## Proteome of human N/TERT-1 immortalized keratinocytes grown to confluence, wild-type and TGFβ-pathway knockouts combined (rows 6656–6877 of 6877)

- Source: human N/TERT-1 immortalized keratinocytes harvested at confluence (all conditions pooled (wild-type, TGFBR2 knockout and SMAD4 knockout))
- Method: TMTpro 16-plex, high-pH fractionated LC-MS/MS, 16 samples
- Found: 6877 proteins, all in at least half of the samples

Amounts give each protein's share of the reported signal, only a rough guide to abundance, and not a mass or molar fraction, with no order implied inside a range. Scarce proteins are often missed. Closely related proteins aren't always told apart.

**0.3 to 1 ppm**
- ACTBL2 – Beta-actin-like protein 2
- ADGRL2 – Adhesion G protein-coupled receptor L2
- ADIPOR1 – Adiponectin receptor protein 1
- AKT2 – RAC-beta serine/threonine-protein kinase
- APOBEC3D – DNA dC->dU-editing enzyme APOBEC-3D
- ARHGAP39 – Rho GTPase-activating protein 39
- ARHGEF37 – Rho guanine nucleotide exchange factor 37
- ASAP1 – Arf-GAP with SH3 domain, ANK repeat and PH domain-containing protein 1
- ASXL2 – Putative Polycomb group protein ASXL2
- BICRAL – BRD4-interacting chromatin-remodeling complex-associated protein-like
- BLOC1S5 – Biogenesis of lysosome-related organelles complex 1 subunit 5
- C8orf33 – UPF0488 protein C8orf33
- CADPS – Calcium-dependent secretion activator 1
- CC2D2A – Coiled-coil and C2 domain-containing protein 2A
- CCNDBP1 – Cyclin-D1-binding protein 1
- CDCA7 – Cell division cycle-associated protein 7
- CDK4 – Cyclin-dependent kinase 4
- CENPP – Centromere protein P
- CENPQ – Centromere protein Q
- CEP290 – Centrosomal protein of 290 kDa
- CHSY3 – Chondroitin sulfate synthase 3
- CNOT8 – CCR4-NOT transcription complex subunit 8
- CSK – Tyrosine-protein kinase CSK
- CTC1 – CST complex subunit CTC1
- DISP2 – Protein dispatched homolog 2
- EFNA1 – Ephrin-A1
- EGFL7 – Epidermal growth factor-like protein 7
- EML3 – Echinoderm microtubule-associated protein-like 3
- ENTREP3 – Protein ENTREP3
- FAM20C – Extracellular serine/threonine protein kinase FAM20C
- FBLN1 – Fibulin-1
- FLNC – Filamin-C
- FLYWCH1 – FLYWCH-type zinc finger-containing protein 1
- FRMD4B – FERM domain-containing protein 4B
- FRS2 – Fibroblast growth factor receptor substrate 2
- GALK1 – Galactokinase
- GFOD1 – Glucose-fructose oxidoreductase domain-containing protein 1
- HABP4 – Intracellular hyaluronan-binding protein 4
- HIVEP1 – Zinc finger protein 40
- HLA-H – Putative HLA class I histocompatibility antigen, alpha chain H
- HOOK2 – Protein Hook homolog 2
- IFIH1 – Interferon-induced helicase C domain-containing protein 1
- KIFAP3 – Kinesin-associated protein 3
- KLF10 – Krueppel-like factor 10
- KRT28 – Keratin, type I cytoskeletal 28
- LTBP4 – Latent-transforming growth factor beta-binding protein 4
- MBTD1 – MBT domain-containing protein 1
- MCM10 – Protein MCM10 homolog
- MERTK – Tyrosine-protein kinase Mer
- MIB2 – E3 ubiquitin-protein ligase MIB2
- MLF1 – Myeloid leukemia factor 1
- MTCL2 – Microtubule cross-linking factor 2
- MYH11 – Myosin-11
- NAA16 – N-alpha-acetyltransferase 16, NatA auxiliary subunit
- OPHN1 – Oligophrenin-1
- PAPOLA – Poly(A) polymerase alpha
- PCBP4 – Poly(rC)-binding protein 4
- PCDHGB1 – Protocadherin gamma-B1
- PLA2G4F – Cytosolic phospholipase A2 zeta
- PLEKHJ1 – Pleckstrin homology domain-containing family J member 1
- PPP1R14C – Protein phosphatase 1 regulatory subunit 14C
- PRIM2 – DNA primase large subunit
- PYGO2 – Pygopus homolog 2
- RASA2 – Ras GTPase-activating protein 2
- RCHY1 – RING finger and CHY zinc finger domain-containing protein 1
- RGPD1 – RANBP2-like and GRIP domain-containing protein 1
- RIGI – Antiviral innate immune response receptor RIG-I
- RNF128 – E3 ubiquitin-protein ligase RNF128
- RRM2 – Ribonucleoside-diphosphate reductase subunit M2
- SCAPER – S phase cyclin A-associated protein in the endoplasmic reticulum
- SEMA4C – Semaphorin-4C
- TBC1D9 – TBC1 domain family member 9
- TNIK – TRAF2 and NCK-interacting protein kinase
- TRAF3IP1 – TRAF3-interacting protein 1
- TRERF1 – Transcriptional-regulating factor 1
- TRIM35 – E3 ubiquitin-protein ligase TRIM35
- TRIM39 – E3 ubiquitin-protein ligase TRIM39
- TTC31 – Tetratricopeptide repeat protein 31
- TUSC1 – Tumor suppressor candidate gene 1 protein
- TYRO3 – Tyrosine-protein kinase receptor TYRO3
- VSIG10L – V-set and immunoglobulin domain-containing protein 10-like
- WDR7 – WD repeat-containing protein 7
- ZBED6 – Zinc finger BED domain-containing protein 6
- ZNF146 – Zinc finger protein OZF
- ZNF174 – Zinc finger protein 174
- ZNF283 – Zinc finger protein 283
- ZNF417 – Zinc finger protein 417
- ZNF624 – Zinc finger protein 624
- ZNF627 – Zinc finger protein 627
- ZNF8 – Zinc finger protein 8
- ZSCAN26 – Zinc finger and SCAN domain-containing protein 26
- ZSCAN29 – Zinc finger and SCAN domain-containing protein 29

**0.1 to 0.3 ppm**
- APBB1 – Amyloid beta precursor protein binding family B member 1
- ARL5B – ADP-ribosylation factor-like protein 5B
- ATN1 – Atrophin-1
- BAHD1 – Bromo adjacent homology domain-containing 1 protein
- BCL7B – B-cell CLL/lymphoma 7 protein family member B
- BDP1 – Transcription factor TFIIIB component B'' homolog
- BNIP3 – BCL2/adenovirus E1B 19 kDa protein-interacting protein 3
- BTN3A1 – Butyrophilin subfamily 3 member A1
- CABLES2 – CDK5 and ABL1 enzyme substrate 2
- CAMSAP3 – Calmodulin-regulated spectrin-associated protein 3
- CAP2 – Adenylyl cyclase-associated protein 2
- CBX2 – Chromobox protein homolog 2
- CCND3 – G1/S-specific cyclin-D3
- CEP78 – Centrosomal protein of 78 kDa
- CEP83 – Centrosomal protein of 83 kDa
- CFB – Complement factor B
- CHM – Rab proteins geranylgeranyltransferase component A 1
- CNOT4 – CCR4-NOT transcription complex subunit 4
- COX10 – Protoheme IX farnesyltransferase, mitochondrial
- CRABP1 – Cellular retinoic acid-binding protein 1
- CSF1 – Macrophage colony-stimulating factor 1
- DNMT3B – DNA (cytosine-5)-methyltransferase 3B
- DPF1 – Zinc finger protein neuro-d4
- E4F1 – Transcription factor E4F1
- EFNA3 – Ephrin-A3
- EGLN1 – Egl nine homolog 1
- FAH – Fumarylacetoacetase
- FBXL4 – F-box/LRR-repeat protein 4
- FOS – Protein c-Fos
- FZD7 – Frizzled-7
- GAB1 – GRB2-associated-binding protein 1
- GBP4 – Guanylate-binding protein 4
- IFT172 – Intraflagellar transport protein 172 homolog
- IKBKB – Inhibitor of nuclear factor kappa-B kinase subunit beta
- INO80D – INO80 complex subunit D
- KDM4B – Lysine-specific demethylase 4B
- KLF16 – Krueppel-like factor 16
- LDHD – Probable D-lactate dehydrogenase, mitochondrial
- MAP1B – Microtubule-associated protein 1B
- MAP3K1 – Mitogen-activated protein kinase kinase kinase 1
- MAP4K5 – Mitogen-activated protein kinase kinase kinase kinase 5
- MBNL3 – Muscleblind-like protein 3
- MIF4GD – MIF4G domain-containing protein
- MMP24 – Matrix metalloproteinase-24
- NDEL1 – Nuclear distribution protein nudE-like 1
- NDUFB2 – NADH dehydrogenase [ubiquinone] 1 beta subcomplex subunit 2, mitochondrial
- NOL12 – Nucleolar protein 12
- ORAI3 – Protein orai-3
- PLEKHG1 – Pleckstrin homology domain-containing family G member 1
- PNPLA7 – Patatin-like phospholipase domain-containing protein 7
- POLR3K – DNA-directed RNA polymerase III subunit RPC10
- PPFIA2 – Liprin-alpha-2
- PPM1F – Protein phosphatase 1F
- PRDM5 – PR domain zinc finger protein 5
- PRPSAP1 – Phosphoribosyl pyrophosphate synthase-associated protein 1
- PXYLP1 – 2-phosphoxylose phosphatase 1
- QRICH1 – Transcriptional regulator QRICH1
- RARG – Retinoic acid receptor gamma
- RFX3 – Transcription factor RFX3
- RNASEL – 2-5A-dependent ribonuclease
- RPS10P5 – Putative ribosomal protein eS10-like
- SBNO1 – Protein strawberry notch homolog 1
- SCML2 – Sex comb on midleg-like protein 2
- SETMAR – Histone-lysine N-methyltransferase SETMAR
- SIMC1 – SUMO-interacting motif-containing protein 1
- SLC2A13 – Proton myo-inositol cotransporter
- SLCO2A1 – Solute carrier organic anion transporter family member 2A1
- SMAD2 – Mothers against decapentaplegic homolog 2
- SMARCAL1 – SWI/SNF-related matrix-associated actin-dependent regulator of chromatin subfamily A-like protein 1
- SPRED2 – Sprouty-related, EVH1 domain-containing protein 2
- STMN3 – Stathmin-3
- SYNM – Synemin
- TANGO6 – Transport and Golgi organization protein 6 homolog
- TBC1D22A – TBC1 domain family member 22A
- TBC1D4 – TBC1 domain family member 4
- TBCE – Tubulin-specific chaperone E
- TFCP2L1 – Transcription factor CP2-like protein 1
- TTC27 – Tetratricopeptide repeat protein 27
- USP47 – Ubiquitin carboxyl-terminal hydrolase 47
- ZMIZ1 – Zinc finger MIZ domain-containing protein 1
- ZNF28 – Zinc finger protein 28
- ZNF337 – Zinc finger protein 337
- ZNF354A – Zinc finger protein 354A
- ZNF419 – Zinc finger protein 419
- ZNF518B – Zinc finger protein 518B
- ZNF549 – Zinc finger protein 549
- ZNF613 – Zinc finger protein 613
- ZNF630 – Zinc finger protein 630
- ZNF658 – Zinc finger protein 658
- ZNF691 – Zinc finger protein 691
- ZNF697 – Zinc finger protein 697
- ZNF749 – Zinc finger protein 749
- ZNF860 – Zinc finger protein 860
- ZNHIT2 – Zinc finger HIT domain-containing protein 2

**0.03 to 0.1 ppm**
- ANKRD13D – Ankyrin repeat domain-containing protein 13D
- APBA3 – Amyloid-beta A4 precursor protein-binding family A member 3
- ARHGAP12 – Rho GTPase-activating protein 12
- ARHGEF5 – Rho guanine nucleotide exchange factor 5
- CALCOCO1 – Calcium-binding and coiled-coil domain-containing protein 1
- DHX34 – Probable ATP-dependent RNA helicase DHX34
- DLG3 – Disks large homolog 3
- FAM98C – Protein FAM98C
- FBLL1 – RNA 2'-O-methyltransferase FBLL1
- FICD – Protein adenylyltransferase FICD
- JDP2 – Jun dimerization protein 2
- KATNAL1 – Katanin p60 ATPase-containing subunit A-like 1
- KLC4 – Kinesin light chain 4
- NET1 – Neuroepithelial cell-transforming gene 1 protein
- NUDT4 – Diphosphoinositol polyphosphate phosphohydrolase 2
- PDGFA – Platelet-derived growth factor subunit A
- PFKFB3 – 6-phosphofructo-2-kinase/fructose-2,6-bisphosphatase 3
- POU2F1 – POU domain, class 2, transcription factor 1
- RPS6KC1 – Ribosomal protein S6 kinase delta-1
- SLX4IP – Protein SLX4IP
- TP53RK – EKC/KEOPS complex subunit TP53RK
- UPF3A – Regulator of nonsense transcripts 3A
- WWC3 – Protein WWC3
- ZNF263 – Zinc finger protein 263
- ZNF525 – Zinc finger protein 525
- ZNF526 – Zinc finger protein 526
- ZNF587 – Zinc finger protein 587
- ZNF597 – Zinc finger protein 597
- ZNF607 – Zinc finger protein 607
- ZNF761 – Zinc finger protein 761
- ZSCAN25 – Zinc finger and SCAN domain-containing protein 25

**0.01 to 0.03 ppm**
- CBARP – Voltage-dependent calcium channel beta subunit-associated regulatory protein
- CENPV – Centromere protein V
- CLIP2 – CAP-Gly domain-containing linker protein 2
- LRP12 – Low-density lipoprotein receptor-related protein 12
- REPS2 – RalBP1-associated Eps domain-containing protein 2